HexCer 44:2;O3

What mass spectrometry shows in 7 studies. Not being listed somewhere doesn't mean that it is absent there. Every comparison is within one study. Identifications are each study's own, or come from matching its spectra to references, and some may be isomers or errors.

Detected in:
* tongue (Homo sapiens)  1 study
* superior frontal grey matter (Homo sapiens)  1 study
* superior frontal white matter (Homo sapiens)  1 study
* superior parietal grey matter (Homo sapiens)  1 study
* superior parietal white matter (Homo sapiens)  1 study
* HCT116 spheroids (Homo sapiens)  1 study
* HT-29 spheroids (Homo sapiens)  1 study
* brain (Mesocricetus auratus)  1 study
* liver (Mus musculus)  1 study
* hippocampus (Rattus norvegicus)  1 study

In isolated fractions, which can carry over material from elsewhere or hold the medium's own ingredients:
* skeletal muscle, mitochondria (Mus musculus)  1 study